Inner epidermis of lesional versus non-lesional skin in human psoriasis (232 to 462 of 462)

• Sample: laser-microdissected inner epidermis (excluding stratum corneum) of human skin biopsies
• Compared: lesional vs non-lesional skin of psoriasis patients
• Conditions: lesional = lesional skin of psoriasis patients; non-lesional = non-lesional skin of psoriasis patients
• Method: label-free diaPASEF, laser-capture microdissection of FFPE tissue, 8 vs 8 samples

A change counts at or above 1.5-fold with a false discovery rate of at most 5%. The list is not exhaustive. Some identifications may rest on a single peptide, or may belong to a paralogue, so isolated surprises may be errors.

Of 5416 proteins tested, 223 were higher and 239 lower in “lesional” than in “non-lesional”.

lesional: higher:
• FOSL2 [P15408] — 1.7x, 8/8 agree
• ABCF2 [Q9UG63] — 1.7x, 8/8 agree
• RFTN1 [Q14699] — 1.7x, 6/6 agree
• SRPRB [Q9Y5M8] — 1.7x, 8/8 agree
• MARCKS [P29966] — 1.7x, 8/8 agree
• SLC30A7 [Q8NEW0] — 1.7x, 7/7 agree
• LRP10 [Q7Z4F1] — 1.7x, 8/8 agree
• DOHH [Q9BU89] — 1.7x, 8/8 agree
• LDHB [P07195] — 1.7x, 8/8 agree
• BICDL2 [A1A5D9] — 1.7x, 8/8 agree
• SLC2A1 [P11166] — 1.7x, 8/8 agree
• CRTAP [O75718] — 1.7x, 8/8 agree
• TRAP1 [Q12931] — 1.7x, 8/8 agree
• HSPA5 [P11021] — 1.7x, 8/8 agree
• ATP6AP1 [Q15904] — 1.7x, 8/8 agree
• MVD [P53602] — 1.7x, 8/8 agree
• ACAA1 [P09110] — 1.7x, 8/8 agree
• TLE3 [Q04726] — 1.7x, 8/8 agree
• CSDE1 [O75534] — 1.7x, 8/8 agree
• TEX264 [Q9Y6I9] — 1.7x, 8/8 agree
• ERGIC3 [Q9Y282] — 1.7x, 8/8 agree
• EIF4EBP1 [Q13541] — 1.7x, 7/8 agree
• ASNS [P08243] — 1.7x, 8/8 agree
• ZNRD2 [O60232] — 1.7x, 8/8 agree
• SLC35E1 [Q96K37] — 1.7x, 7/7 agree
• PALLD [Q8WX93] — 1.7x, 7/8 agree
• BSG [P35613] — 1.7x, 8/8 agree
• TARS1 [P26639] — 1.7x, 8/8 agree
• TXNDC17 [Q9BRA2] — 1.7x, 8/8 agree
• DERL1 [Q9BUN8] — 1.7x, 8/8 agree
• IDI1 [Q13907] — 1.7x, 7/8 agree
• MCM6 [Q14566] — 1.7x, 8/8 agree
• GART [P22102] — 1.7x, 8/8 agree
• CKAP4 [Q07065] — 1.7x, 8/8 agree
• WDR73 [Q6P4I2] — 1.7x, 6/6 agree
• MPHOSPH10 [O00566] — 1.6x, 8/8 agree
• PABPC1 [P11940] — 1.6x, 8/8 agree
• MYO1B [O43795] — 1.6x, 8/8 agree
• SMC2 [O95347] — 1.6x, 8/8 agree
• MCM5 [P33992] — 1.6x, 8/8 agree
• PGD [P52209] — 1.6x, 8/8 agree
• IMPDH2 [P12268] — 1.6x, 8/8 agree
• G6PD [P11413] — 1.6x, 8/8 agree
• NIPAL4 [Q0D2K0] — 1.6x, 7/8 agree
• TUBB6 [Q9BUF5] — 1.6x, 8/8 agree
• G3BP1 [Q13283] — 1.6x, 8/8 agree
• SELENOF [O60613] — 1.6x, 8/8 agree
• PSMG1 [O95456] — 1.6x, 8/8 agree
• CAPRIN1 [Q14444] — 1.6x, 8/8 agree
• STMN1 [P16949] — 1.6x, 8/8 agree
• NUFIP2 [Q7Z417] — 1.6x, 8/8 agree
• NOB1 [Q9ULX3] — 1.6x, 8/8 agree
• PGAM5 [Q96HS1] — 1.6x, 8/8 agree
• ZPR1 [O75312] — 1.6x, 8/8 agree
• DNAJA1 [P31689] — 1.6x, 8/8 agree
• CLPTM1 [O96005] — 1.6x, 8/8 agree
• ARL6IP1 [Q15041] — 1.6x, 6/7 agree
• CLCA2 [Q9UQC9] — 1.6x, 8/8 agree
• ACACA [Q13085] — 1.6x, 8/8 agree
• TIGAR [Q9NQ88] — 1.6x, 8/8 agree
• ERAL1 [O75616] — 1.6x, 6/7 agree
• DUOX1 [Q9NRD9] — 1.6x, 8/8 agree
• CYP4F22 [Q6NT55] — 1.6x, 8/8 agree
• ZNF326 [Q5BKZ1] — 1.6x, 7/8 agree
• KPNA2 [P52292] — 1.6x, 8/8 agree
• HSPA8 [P11142] — 1.6x, 8/8 agree
• GOT1 [P17174] — 1.6x, 8/8 agree
• BZW1 [Q7L1Q6] — 1.6x, 8/8 agree
• DNAJC7 [Q99615] — 1.6x, 8/8 agree
• CEP135 [Q66GS9] — 1.6x, 8/8 agree
• PFKFB2 [O60825] — 1.6x, 8/8 agree
• JPT1 [Q9UK76] — 1.6x, 8/8 agree
• CALR [P27797] — 1.6x, 8/8 agree
• EIF1 [P41567] — 1.6x, 8/8 agree
• ACAT2 [Q9BWD1] — 1.6x, 8/8 agree
• PSME4 [Q14997] — 1.6x, 8/8 agree
• PDIA6 [Q15084] — 1.6x, 8/8 agree
• CTSC [P53634] — 1.6x, 8/8 agree
• NOP2 [P46087] — 1.6x, 8/8 agree
• ME1 [P48163] — 1.5x, 8/8 agree
• ACOT7 [O00154] — 1.5x, 8/8 agree
• PTDSS2 [Q9BVG9] — 1.5x, 8/8 agree
• PPIB [P23284] — 1.5x, 8/8 agree
• IFI16 [Q16666] — 1.5x, 8/8 agree
• GRPEL1 [Q9HAV7] — 1.5x, 8/8 agree
• VRK1 [Q99986] — 1.5x, 7/7 agree
• MEAK7 [Q6P9B6] — 1.5x, 7/8 agree
• FDPS [P14324] — 1.5x, 8/8 agree
• DDX39A [O00148] — 1.5x, 8/8 agree
• RALB [P11234] — 1.5x, 8/8 agree
• SMARCC1 [Q92922] — 1.5x, 8/8 agree
• ATP2A2 [P16615] — 1.5x, 8/8 agree
• P4HB [P07237] — 1.5x, 8/8 agree
• GLRX3 [O76003] — 1.5x, 8/8 agree
• PABPC4 [Q13310] — 1.5x, 8/8 agree
• IPO4 [Q8TEX9] — 1.5x, 8/8 agree
• ALOX15B [O15296] — 1.5x, 8/8 agree
• RAB27A [P51159] — 1.5x, 8/8 agree
• RABGGTA [Q92696] — 1.5x, 8/8 agree
• BYSL [Q13895] — 1.5x, 8/8 agree
• CKMT1A [P12532] — 1.5x, 7/8 agree
• MCM7 [P33993] — 1.5x, 8/8 agree
• BTF3 [P20290] — 1.5x, 8/8 agree
• MCM4 [P33991] — 1.5x, 8/8 agree
• ATP13A1 [Q9HD20] — 1.5x, 8/8 agree
• NOLC1 [Q14978] — 1.5x, 8/8 agree

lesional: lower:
• SLC35F6 [Q8N357] — 1.8x, 7/8 agree
• ALDH6A1 [Q02252] — 1.8x, 8/8 agree
• CD9 [P21926] — 1.8x, 8/8 agree
• VAMP5 [O95183] — 1.8x, 4/4 agree
• TMEM154 [Q6P9G4] — 1.8x, 3/3 agree
• SRGAP2 [O75044] — 1.8x, 5/5 agree
• SPATA18 [Q8TC71] — 1.7x, 2/2 agree
• GIPC2 [Q8TF65] — 1.7x, 5/5 agree
• KANK2 [Q63ZY3] — 1.7x, 8/8 agree
• DDB2 [Q92466] — 1.7x, 8/8 agree
• MATN2 [O00339] — 1.7x, 6/6 agree
• SNX21 [Q969T3] — 1.7x, 6/7 agree
• EFS [O43281] — 1.7x, 8/8 agree
• ECHDC2 [Q86YB7] — 1.7x, 6/6 agree
• GSTM3 [P21266] — 1.7x, 8/8 agree
• DSP [P15924] — 1.7x, 8/8 agree
• EEF2K [O00418] — 1.7x, 8/8 agree
• CYB5R1 [Q9UHQ9] — 1.7x, 8/8 agree
• LDLRAP1 [Q5SW96] — 1.7x, 6/6 agree
• GLOD4 [Q9HC38] — 1.7x, 8/8 agree
• BDH2 [Q9BUT1] — 1.7x, 8/8 agree
• GNG12 [Q9UBI6] — 1.7x, 8/8 agree
• PDLIM4 [P50479] — 1.7x, 8/8 agree
• COQ8A [Q8NI60] — 1.7x, 4/4 agree
• FAM98C [Q17RN3] — 1.7x, 8/8 agree
• HEBP1 [Q9NRV9] — 1.7x, 8/8 agree
• JMJD7 [P0C870] — 1.7x, 7/7 agree
• HDHD3 [Q9BSH5] — 1.7x, 7/7 agree
• LXN [Q9BS40] — 1.7x, 7/7 agree
• CDIPT [O14735] — 1.7x, 8/8 agree
• H2AZ1 [P0C0S5] — 1.7x, 8/8 agree
• POLR1E [Q9GZS1] — 1.7x, 6/6 agree
• CAMK1D [Q8IU85] — 1.7x, 8/8 agree
• H1-4 [P10412] — 1.7x, 8/8 agree
• GDI1 [P31150] — 1.7x, 8/8 agree
• PTGS1 [P23219] — 1.7x, 7/8 agree
• HP1BP3 [Q5SSJ5] — 1.6x, 8/8 agree
• CAMSAP3 [Q9P1Y5] — 1.6x, 8/8 agree
• CKB [P12277] — 1.6x, 7/8 agree
• CENPC [Q03188] — 1.6x, 8/8 agree
• MAOA [P21397] — 1.6x, 7/8 agree
• HAGH [Q16775] — 1.6x, 8/8 agree
• SUN1 [O94901] — 1.6x, 8/8 agree
• AMPD3 [Q01432] — 1.6x, 7/7 agree
• PTGR2 [Q8N8N7] — 1.6x, 8/8 agree
• PDK3 [Q15120] — 1.6x, 7/7 agree
• VPS37C [A5D8V6] — 1.6x, 8/8 agree
• UBFD1 [O14562] — 1.6x, 7/7 agree
• CTPS2 [Q9NRF8] — 1.6x, 6/6 agree
• EXPH5 [Q8NEV8] — 1.6x, 8/8 agree
• NEBL [O76041] — 1.6x, 8/8 agree
• TKFC [Q3LXA3] — 1.6x, 8/8 agree
• ACSF2 [Q96CM8] — 1.6x, 8/8 agree
• TOM1L2 [Q6ZVM7] — 1.6x, 8/8 agree
• DSG2 [Q14126] — 1.6x, 8/8 agree
• ABHD10 [Q9NUJ1] — 1.6x, 8/8 agree
• ANXA4 [P09525] — 1.6x, 8/8 agree
• NFIX [Q14938] — 1.6x, 8/8 agree
• GAA [P10253] — 1.6x, 8/8 agree
• SORBS3 [O60504] — 1.6x, 7/7 agree
• TTC3 [P53804] — 1.6x, 8/8 agree
• TTC19 [Q6DKK2] — 1.6x, 5/5 agree
• RXRA [P19793] — 1.6x, 8/8 agree
• NUBPL [Q8TB37] — 1.6x, 6/7 agree
• WBP2 [Q969T9] — 1.6x, 8/8 agree
• PEBP1 [P30086] — 1.6x, 8/8 agree
• GNAI1 [P63096] — 1.6x, 8/8 agree
• TMX4 [Q9H1E5] — 1.6x, 7/7 agree
• DGKA [P23743] — 1.6x, 8/8 agree
• ORAI1 [Q96D31] — 1.6x, 7/7 agree
• NUMA1 [Q14980] — 1.6x, 8/8 agree
• PLBD2 [Q8NHP8] — 1.6x, 8/8 agree
• DPP7 [Q9UHL4] — 1.6x, 8/8 agree
• SDR39U1 [Q9NRG7] — 1.6x, 6/7 agree
• ALDOC [P09972] — 1.6x, 8/8 agree
• HSD17B8 [Q92506] — 1.6x, 8/8 agree
• MLF2 [Q15773] — 1.6x, 8/8 agree
• RBBP9 [O75884] — 1.6x, 8/8 agree
• PROM2 [Q8N271] — 1.6x, 8/8 agree
• KRT73 [Q86Y46] — 1.6x, 7/7 agree
• H2AC21 [Q8IUE6] — 1.6x, 8/8 agree
• ZC2HC1A [Q96GY0] — 1.6x, 6/6 agree
• CYB5R3 [P00387] — 1.6x, 7/8 agree
• PTGFRN [Q9P2B2] — 1.6x, 8/8 agree
• SEPTIN5 [Q99719] — 1.5x, 8/8 agree
• INPP5B [P32019] — 1.5x, 4/5 agree
• DNAJB4 [Q9UDY4] — 1.5x, 7/7 agree
• APOOL [Q6UXV4] — 1.5x, 7/7 agree
• SLC27A3 [Q5K4L6] — 1.5x, 8/8 agree
• NDRG1 [Q92597] — 1.5x, 7/8 agree
• PTPRZ1 [P23471] — 1.5x, 8/8 agree
• PLEKHA1 [Q9HB21] — 1.5x, 8/8 agree
• PIP4P1 [Q86T03] — 1.5x, 7/7 agree
• LHPP [Q9H008] — 1.5x, 7/8 agree
• VAT1 [Q99536] — 1.5x, 8/8 agree
• ASMTL [O95671] — 1.5x, 8/8 agree
• NRM [Q8IXM6] — 1.5x, 7/8 agree
• MAPRE2 [Q15555] — 1.5x, 8/8 agree
• GSTT1 [P30711] — 1.5x, 6/6 agree
• PKP1 [Q13835] — 1.5x, 8/8 agree
• ISOC1 [Q96CN7] — 1.5x, 8/8 agree
• H2BC1 [Q96A08] — 1.5x, 7/8 agree
• LMTK2 [Q8IWU2] — 1.5x, 4/4 agree
• ITPRID2 [P28290] — 1.5x, 8/8 agree
• PHF3 [Q92576] — 1.5x, 4/4 agree
• RRM2B [Q7LG56] — 1.5x, 7/8 agree
• P4HA1 [P13674] — 1.5x, 6/7 agree
• SEPSECS [Q9HD40] — 1.5x, 6/6 agree
• CFD [P00746] — 1.5x, 8/8 agree
• RDH14 [Q9HBH5] — 1.5x, 8/8 agree
• CELSR1 [Q9NYQ6] — 1.5x, 6/6 agree
• DENND4C [Q5VZ89] — 1.5x, 7/8 agree
• DUSP14 [O95147] — 1.5x, 8/8 agree
• SYNE2 [Q8WXH0] — 1.5x, 8/8 agree
• JUP [P14923] — 1.5x, 8/8 agree
• SEPTIN10 [Q9P0V9] — 1.5x, 8/8 agree
• HIBADH [P31937] — 1.5x, 8/8 agree
• H3-7 [Q5TEC6] — 1.5x, 7/8 agree
• MAP2K6 [P52564] — 1.5x, 7/7 agree
• AK4 [P27144] — 1.5x, 7/8 agree
• RBSN [Q9H1K0] — 1.5x, 7/7 agree
• ALDH9A1 [P49189] — 1.5x, 8/8 agree
• MPST [P25325] — 1.5x, 8/8 agree
• UBXN6 [Q9BZV1] — 1.5x, 8/8 agree
• KRAS [P01116] — 1.5x, 8/8 agree